**CML7 – Probable calcium-binding protein CML7 in Oryza sativa**

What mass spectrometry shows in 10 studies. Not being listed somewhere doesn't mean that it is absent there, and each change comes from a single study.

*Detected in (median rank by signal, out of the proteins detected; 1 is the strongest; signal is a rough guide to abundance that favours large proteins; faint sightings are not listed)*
* leaf: no. 680 of 7500 (5 studies, 360 to 2700)
* shoot (Oryza sativa with Rhizoctonia solani): no. 520 of 4300 (1 study)
* shoot: no. 570 of 4300 (1 study)
* anther: no. 470 of 1700 (1 study)
* cultured cells: no. 510 of 1900 (1 study)
* seed: no. 900 of 6000 (1 study)
* seedling: no. 1200 of 4200 (1 study)
* leaf (Oryza sativa with Magnaporthe oryzae): no. 1600 of 2300 (1 study)

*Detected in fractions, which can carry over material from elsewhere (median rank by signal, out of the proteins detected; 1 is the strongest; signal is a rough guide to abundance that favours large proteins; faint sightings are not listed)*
* shoot, extracellular vesicles (Oryza sativa with Rhizoctonia solani): no. 220 of 3300 (1 study)
* shoot, extracellular vesicles: no. 250 of 3900 (1 study)
* leaf sheath, plasma membrane: no. 370 of 1900 (1 study)
* leaf, plasma membrane: no. 510 of 2000 (1 study)